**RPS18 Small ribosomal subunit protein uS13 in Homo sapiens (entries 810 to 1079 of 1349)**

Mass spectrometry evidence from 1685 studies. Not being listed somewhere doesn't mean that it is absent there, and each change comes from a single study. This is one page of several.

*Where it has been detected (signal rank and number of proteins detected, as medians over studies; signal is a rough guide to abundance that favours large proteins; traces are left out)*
  prostate | #680 of 2500 (4 studies, 240 to 980)
  urothelial tumoroids | #840 of 3800 (1 study)
  1411H cells | #620 of 2100 (1 study)
  LM2 cells | #1200 of 7400 (1 study)
  HEK293T cells (Homo sapiens with Human immunodeficiency virus 1) | #390 of 800 (1 study)
  neutrophils | #750 of 2900 (5 studies, 260 to 1400)
  AC16 cells (Homo sapiens with Severe acute respiratory syndrome coronavirus 2) | #930 of 4400 (1 study)
  Tig120 fibroblasts | #830 of 3500 (1 study)
  skeletal muscle | #660 of 2100 (16 studies, middle half 500 to 860)
  SCaBER cells | #1100 of 5400 (1 study)
  RT-112 cells | #740 of 2600 (2 studies, 96 to 1400)
  HK-2 cells (Homo sapiens with Severe acute respiratory syndrome coronavirus 2) | #960 of 4300 (1 study)
  HCA2 fibroblasts | #650 of 2000 (1 study)
  cartilage | #370 of 620 (1 study)
  dental plaque (microbial community with Homo sapiens) | #740 of 2500 (1 study)
  appendix | #680 of 2000 (1 study)
  semen | #640 of 1800 (1 study)
  left atrium | #1100 of 5300 (1 study)
  MRC-5 cells (Homo sapiens with Simian adenovirus Y25 with Severe acute respiratory syndrome coronavirus 2) | #1200 of 5900 (1 study)
  arterial media | #400 of 670 (1 study)
  myospheres | #770 of 2500 (1 study)
  outer annulus fibrosus | #600 of 1500 (1 study)
  acute myeloid leukemia cells | #1000 of 4300 (1 study)
  CD8+ T cell clones | #830 of 2800 (1 study)
  bronchoalveolar lavage fluid | #900 of 3300 (2 studies, 450 to 1300)
  sputum | #740 of 2200 (2 studies, 400 to 1100)
  white matter | #950 of 3600 (3 studies, 950 to 980)
  blood | #920 of 3400 (1 study)
  upper respiratory tract swabs (Homo sapiens with Severe acute respiratory syndrome coronavirus 2) | #560 of 1200 (1 study)
  reticulocytes | #550 of 1200 (1 study)
  cerebellar cortex | #550 of 1100 (2 studies, 210 to 880)
  pleura | #1200 of 5500 (1 study)
  metastatic tumor | #740 of 2100 (1 study)
  NCI-H1568 cells | #1400 of 7200 (1 study)
  SUIT-2.028 cells | #700 of 1700 (1 study)
  sural nerve | #520 of 920 (1 study)
  right atrial appendage | #1100 of 3900 (1 study)
  occipital cortex | #1100 of 3800 (1 study)
  infected red blood cells (Plasmodium falciparum with Homo sapiens) | #770 of 1900 (1 study)
  follicular fluid | #550 of 980 (1 study)
  temporal cortex | #1200 of 4800 (2 studies, 790 to 1700)
  cervical squamous cell carcinoma cells | #1400 of 6300 (1 study)
  adrenal medulla | #870 of 2400 (1 study)
  inner annulus fibrosus | #550 of 970 (1 study)
  uterine fluid | #880 of 2400 (1 study)
  MDA-MB-435 cells | #810 of 2000 (1 study)
  retinal pigment epithelium | #1500 of 7100 (1 study)
  left atrial appendage | #850 of 2200 (1 study)
  VM-Cub-1 cells | #900 of 2400 (1 study)
  ABC-1 cells | #1100 of 3300 (1 study)
  right atrium | #1300 of 5200 (2 studies, 1200 to 1500)
  tumor interstitial fluid | #890 of 2200 (1 study)
  K029A cells | #1500 of 6600 (1 study)
  internal thoracic artery endothelial cells | #1000 of 3000 (1 study)
  hippocampus | #1200 of 4100 (4 studies, 650 to 2700)
  surgical drain fluid | #790 of 1700 (1 study)
  SW1710 cells | #960 of 2500 (1 study)
  oocytes | #840 of 1900 (1 study)
  kidney tubulointerstitium | #1600 of 6800 (1 study)
  nucleus pulposus | #580 of 830 (1 study)
  iPSC-derived retinal pigment epithelium | #1800 of 7600 (1 study)
  uterosacral ligament | #610 of 870 (1 study)
  left ventricle myocardium | #890 of 1800 (2 studies, 440 to 1300)
  chronic lymphocytic leukemia cells | #1300 of 3800 (3 studies, 150 to 1500)
  cultured breast cell line | #1800 of 6900 (1 study)
  nasal secretions | #810 of 1400 (1 study)
  Hs68 cells | #760 of 1200 (1 study)
  mural thrombus | #930 of 1700 (1 study)
  drain fluid | #860 of 1500 (1 study)
  dorsolateral prefrontal cortex | #1200 of 2800 (1 study)
  bile | #1000 of 2000 (2 studies, 810 to 1300)
  medulla oblongata | #1300 of 2900 (1 study)
  Patu-T cells | #1200 of 2800 (1 study)
  RC-K8 cells | #2100 of 7800 (1 study)
  fibroblasts (Homo sapiens with Murine respirovirus) | #2100 of 7300 (1 study)
  PeTa cells | #1500 of 3700 (1 study)
  frontal cortex | #1500 of 3700 (3 studies, 570 to 1800)
  cerebellum | #1600 of 3700 (5 studies, 330 to 1900)
  motor cortex | #1400 of 3000 (1 study)
  pancreatic cancer cell lines | #1600 of 3500 (1 study)
  NCI-H929 cells | #2500 of 8500 (1 study)
  parietal cortex | #1700 of 3700 (1 study)
  prefrontal cortex | #1100 of 1600 (3 studies, 570 to 1800)
  JJN-3 cells | #2600 of 8400 (1 study)
  HBLAK cells | #1400 of 2400 (1 study)
  seminal vesicle | #1300 of 1800 (1 study)
  BJ fibroblasts | #1700 of 2500 (1 study)
  SGBS preadipocytes | #1700 of 2600 (1 study)
  temporal lobe | #2200 of 3800 (1 study)
  HFF cells infected with parasites (Toxoplasma gondii with Homo sapiens) | #2500 of 4000 (1 study)
  organotypic epidermis | #3400 of 6700 (1 study)

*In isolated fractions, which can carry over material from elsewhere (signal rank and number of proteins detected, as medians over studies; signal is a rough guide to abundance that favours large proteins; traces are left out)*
  Expi293F cells, ribosomes | #2 of 410 (1 study)
  iPSC-derived cardiac fibroblast matrix, decellularized extracellular matrix | #11 of 5700 (1 study)
  T24 cells, extracellular matrix | #8 of 880 (1 study)
  UM-UC-3 cells, extracellular matrix | #7 of 650 (1 study)
  fibroblasts, ribosomes | #6 of 400 (1 study)
  IMR-90 cells, insoluble fraction | #30 of 7300 (1 study)
  NCI-H358 tumoroids, extracellular matrix extract | #18 of 2500 (1 study)
  foreskin fibroblasts, cytoplasm | #29 of 5900 (1 study)
  HEK293 cells, Sarkosyl-soluble fraction | #26 of 3300 (1 study)
  Huh7 cells, polysomes (Homo sapiens with Zika virus) | #14 of 960 (1 study)
  mammary epithelial cells, ribosomes | #14 of 880 (1 study)
  RT4 cells, amyloid fraction | #17 of 1300 (1 study)
  HT-1197 cells, amyloid fraction | #19 of 1500 (1 study)
  HEK293F cells, sucrose cushion pellet | #26 of 2000 (1 study)
  BEAS-2B cells, cytoplasm | #39 of 3800 (1 study)
  HEK293F cells, cytoplasm | #52 of 5700 (1 study)
  NCI-H358 cells in decellularized lung scaffold, extracellular matrix extract (Homo sapiens with Rattus norvegicus) | #39 of 3000 (1 study)
  Huh7 cells, polysomes | #23 of 990 (1 study)
  umbilical vein endothelial cells, mitochondria (Homo sapiens with Acinetobacter baumannii) | #40 of 2600 (1 study)
  Huh7 cells, polysomes (Homo sapiens with Poliovirus) | #25 of 990 (1 study)
  umbilical vein endothelial cells, mitochondria | #45 of 2900 (1 study)
  J82 cells, extracellular matrix | #18 of 430 (1 study)
  HPDE6-C7 cells, cell-derived extracellular matrix | #21 of 570 (1 study)
  Huh7 cells, polysomes (Homo sapiens with Dengue virus) | #26 of 880 (1 study)
  MCF7 cells, cytosol | #27 of 810 (1 study)
  HEK293 cells, extracellular vesicles | #28 of 770 (1 study)
  engineered vascular tissue, soluble extract | #95 of 8100 (1 study)
  HEK293F cells, microsomes | #64 of 3500 (1 study)
  activated naive B cells, cytoplasm | #27 of 560 (1 study)
  endothelial cells, extracellular vesicles | #38 of 1100 (1 study)
  vascular smooth muscle cells, extracellular vesicles | #77 of 3900 (1 study)
  MDA-MB-231 cells, cytosol | #85 of 4200 (1 study)
  AC16 cells, extracellular vesicles | #60 of 2000 (1 study)
  foreskin fibroblasts, nucleus | #90 of 4500 (1 study)
  induced pluripotent stem cells, mitochondria-enriched membranes | #78 of 3300 (1 study)
  U2OS cells, microtubule-enriched residue | #74 of 2800 (1 study)
  BLaER1 cells, chromatin | #100 of 4800 (1 study)
  activated naive B cells, membranes | #25 of 290 (1 study)
  HEK293 cells, polysome fractions 9-10 | #81 of 2900 (1 study)
  apoptotic bodies, extracellular vesicles | #75 of 2200 (1 study)
  rhabdomyosarcoma cells, membranes | #110 of 4500 (1 study)
  virions (Zaire ebolavirus with Homo sapiens) | #99 of 3300 (1 study)
  engineered vascular tissue, ECM-enriched extract (guanidine) | #160 of 7800 (1 study)
  HEK293 cells, polysome fractions 11-20 | #84 of 2300 (1 study)
  A549 cells, nucleus | #69 of 1500 (1 study)
  HEK293 cells, exported nanoparticle-condensate complexes | #93 of 2500 (1 study)
  MRC-5 cells, membranes | #99 of 2800 (1 study)
  AGS cells, extracellular vesicles | #71 of 1400 (1 study)
  RPE-1 cells, cell-derived extracellular matrix | #66 of 1200 (1 study)
  fetal cortex cerebroids, soluble ECM fraction | #100 of 2800 (1 study)
  fibroblasts, mitochondria-enriched membranes | #110 of 3100 (1 study)
  AGS cells, extracellular vesicles (Homo sapiens with Helicobacter pylori) | #81 of 1600 (1 study)
  KE-37 cells, centrosomes | #110 of 3000 (1 study)
  HEK293F cells, cytosol | #110 of 2900 (1 study)
  kidney organoids, extracellular matrix | #120 of 3500 (1 study)
  THP-1 macrophages, lipid droplets | #83 of 1600 (1 study)
  MIA PaCa-2 cells, membranes | #100 of 2300 (1 study)
  16HBE14o- cells, extracellular vesicles | #62 of 830 (1 study)
  HEK293 cells, cytosol | #130 of 3500 (1 study)
  melanoma cells, 40S ribosomal subunits | #47 of 460 (1 study)
  HEK293T cells, virus-like particles | #28 of 150 (1 study)
  dermal fibroblasts, extracellular matrix | #85 of 1400 (1 study)
  HEK293 cells, soluble fraction | #150 of 4300 (1 study)
  myoblasts, membranes | #130 of 3000 (1 study)
  U-87 MG cells, histones | #44 of 320 (1 study)
  MIA PaCa-2 cells, cell surface | #91 of 1300 (1 study)
  prostate cancer cells, culture medium | #150 of 3600 (2 studies, 19 to 280)
  SW1353 cells, ribosomes | #48 of 360 (1 study)
  U2OS cells, mitochondria-enriched membranes | #160 of 3900 (1 study)
  HEK293F cells, nucleus | #180 of 5100 (1 study)
  SH-SY5Y cells, plasma membrane | #180 of 4600 (1 study)
  HUVEC, extracellular matrix deposit | #110 of 1700 (1 study)
  16HBE14o- cells, microvesicles (Homo sapiens with Mycobacteroides abscessus) | #180 of 4500 (1 study)
  HCT116 cells, extracellular vesicles | #120 of 1800 (1 study)
  SH-SY5Y cells, extracellular neuromelanin-like granules | #120 of 1900 (1 study)
  Jurkat cells, extracellular vesicles | #160 of 3100 (2 studies, 130 to 190)
  HEK293 cells, nucleoplasm | #180 of 3700 (2 studies, 150 to 200)
  HCT116 cells, cytoplasm | #170 of 3200 (1 study)
  Jurkat cells, nucleus | #130 of 1900 (1 study)
  PANC-1 cells, cell surface | #110 of 1400 (1 study)
  U937 cells, culture medium | #140 of 2100 (1 study)
  16HBE14o- cells, microvesicles | #190 of 3800 (1 study)
  AMO-1 cells, cell surface | #160 of 2600 (3 studies, 120 to 210)
  endothelial cells, soluble fraction | #72 of 530 (1 study)
  pancreatic stellate cells, cell surface | #130 of 1800 (1 study)
  liver, microsomes | #200 of 3800 (1 study)
  HEK293T cells, microsomes | #260 of 6400 (1 study)
  Kelly cells, plasma membrane | #190 of 3400 (1 study)
  breast fibroblasts, extracellular vesicles | #110 of 1100 (1 study)
  MM.1S cells, cell surface | #180 of 2900 (1 study)
  melanoma cells, 60S ribosomal subunits | #48 of 200 (1 study)
  MEG-01 cells, secretome | #170 of 2300 (1 study)
  IGR37 cells, insoluble secretome fraction | #72 of 420 (1 study)
  activated naive B cells, organelles | #77 of 470 (1 study)
  NCCIT cells, membranes | #210 of 3400 (1 study)
  iPSC-derived astrocytes, extracellular vesicles (Homo sapiens with JC polyomavirus) | #220 of 3600 (1 study)
  LoVo cells, extracellular vesicles | #160 of 2000 (1 study)
  CD4+ T cells, extracellular vesicles | #120 of 1000 (1 study)
  MOLM-13 cells, mitochondria | #170 of 2100 (1 study)
  breast cancer bone metastatic cells, Dact1 condensates | #120 of 1100 (1 study)
  HEK293 cells, chromatin | #260 of 4500 (1 study)
  SK-BR-3 cells, membranes | #190 of 2500 (1 study)
  KG-1a cells, SMA-resistant membranes | #200 of 2700 (1 study)
  Expi293F cells, extracellular vesicles | #210 of 2900 (1 study)
  brain microvascular endothelial cells, extracellular vesicles (Homo sapiens with Escherichia coli) | #140 of 1200 (1 study)
  L363 cells, cell surface | #210 of 3000 (1 study)
  trophectoderm stem cells, nanovesicles | #180 of 2100 (1 study)
  PC-3 cells, extracellular vesicles | #240 of 3600 (1 study)
  MCF-7 cells, extracellular vesicles | #180 of 2100 (3 studies, 38 to 440)
  substantia nigra, neuromelanin granules | #170 of 1800 (1 study)
  HEK293T cells, SDS-insoluble fraction | #67 of 280 (1 study)
  stomach, ultrafiltrate fraction (<10 kDa) | #83 of 410 (1 study)
  BEAS-2B cells, nucleus | #240 of 3600 (1 study)
  U2OS cells, nucleus | #200 of 2300 (2 studies, 110 to 290)
  SK-OV-3 cells, extracellular vesicles | #140 of 1200 (1 study)
  SHEP21N cells, membranes | #240 of 3200 (1 study)
  KOPN-8 cells, cell surface | #200 of 2100 (1 study)
  kidney organoids, cellular fraction | #280 of 4100 (1 study)
  PANC-1 cells, extracellular vesicles | #220 of 2500 (1 study)
  trophectoderm stem cells, cell surface | #140 of 1000 (1 study)
  HT-29 cells, extracellular vesicles | #210 of 2300 (1 study)
  ARH-77 cells, cell surface | #220 of 2500 (1 study)
  3D bone model, culture medium | #210 of 2300 (1 study)
  HIPEC cells, extracellular vesicles (Homo sapiens with Human betaherpesvirus 5) | #220 of 2300 (1 study)
  fibroblasts, organelles | #370 of 6700 (1 study)
  melanoma cells, 80S monosomes | #72 of 250 (1 study)
  HEK293T cells, extracellular vesicles | #220 of 2300 (4 studies, 120 to 470)
  K562 cells, extracellular vesicles | #190 of 1700 (2 studies, 120 to 260)
  pancreatic cancer stem cells, culture medium | #170 of 1400 (1 study)
  RPMI 8226 cells, cell surface | #250 of 2900 (2 studies, 160 to 350)
  lung adenocarcinoma cell lines, membranes | #220 of 2200 (1 study)
  H1299 cells, nuclear inclusions | #280 of 3300 (1 study)
  HEK293T cells, REEP5-positive ER membrane vesicles | #290 of 3700 (1 study)
  monocyte-derived macrophages, cell surface | #140 of 890 (1 study)
  fibroblasts, organelles (Homo sapiens with Murine respirovirus) | #390 of 6700 (1 study)
  NLF cells, plasma membrane | #320 of 4300 (1 study)
  HIPEC cells, extracellular vesicles | #230 of 2200 (1 study)
  LNCaP cells, extracellular vesicles | #310 of 3800 (1 study)
  MDA-MB-231 cells, nucleus | #340 of 4600 (1 study)
  skin fibroblasts, extracellular vesicles | #120 of 520 (1 study)
  MDA-MB-231 cells, extracellular vesicles | #230 of 2000 (4 studies, 180 to 350)
  pancreatic cancer cells, culture medium | #200 of 1300 (1 study)
  pancreatic stellate cells, culture medium | #250 of 2100 (1 study)
  liver, low-speed pellet | #320 of 3600 (1 study)
  U2OS cells, chromatin | #330 of 3600 (2 studies, 190 to 460)
  RL95-2 cells, extracellular vesicles | #210 of 1400 (1 study)
  C91/PL cells, virions (Homo sapiens with Human T-lymphotropic virus 1) | #250 of 2100 (1 study)
  H1299 cells, extracellular vesicles | #140 of 640 (1 study)
  BEL-1 cells, cell surface | #270 of 2300 (1 study)
  EBV B lymphoblastoid cells, cell surface | #300 of 2700 (1 study)
  K562 cells, mitochondria soluble fraction | #270 of 2200 (1 study)
  MCF7 cells, nucleus | #180 of 980 (1 study)
  cardiac progenitor cells, extracellular vesicles | #170 of 880 (1 study)
  KBM-7 cells, chromatin | #330 of 3200 (1 study)
  cerebral cortex, microvessels | #460 of 6100 (1 study)
  REH cells, nucleus | #220 of 1400 (1 study)
  myeloma plasma cells, cell surface | #270 of 2000 (1 study)
  BV-173 cells, cell surface | #300 of 2500 (1 study)
  IMR-5 cells, plasma membrane | #400 of 4500 (1 study)
  PLB-985 cells, extracellular vesicles (Homo sapiens with Aspergillus fumigatus) | #230 of 1500 (1 study)
  PNT2 cells, membranes | #330 of 3000 (1 study)
  HEK293T cells, FUS droplets | #300 of 2400 (1 study)
  natural killer cells, extracellular vesicles | #160 of 700 (1 study)
  Huh7 cells, cytoplasm | #460 of 5700 (1 study)
  HEK293 cells, culture medium | #310 of 2500 (1 study)
  PLB-985 cells, extracellular vesicles | #240 of 1500 (1 study)
  lung fibroblasts, extracellular matrix | #180 of 850 (1 study)
  A549 cells, early endosomes (Homo sapiens with Influenza A virus) | #540 of 7400 (1 study)
  NGP cells, plasma membrane | #460 of 5500 (1 study)
  coronary artery endothelial cells, nucleus | #210 of 1200 (1 study)
  HAP1 cells, mitochondria | #330 of 2700 (1 study)
  SU-DHL-5 cells, chromatin | #370 of 3400 (1 study)
  SK-N-AS cells, plasma membrane | #420 of 4400 (1 study)
  liver, RIPA-soluble fraction | #310 of 2200 (1 study)
  ARPE-19 cells, late endosomes | #320 of 2400 (1 study)
  ascites, extracellular vesicles | #260 of 1600 (2 studies, 240 to 280)
  pancreatic cancer cell lines, culture medium | #420 of 4100 (1 study)
  Capan-2 cells, culture medium | #160 of 560 (1 study)
  SK-N-BE(2)-C cells, plasma membrane | #470 of 4900 (1 study)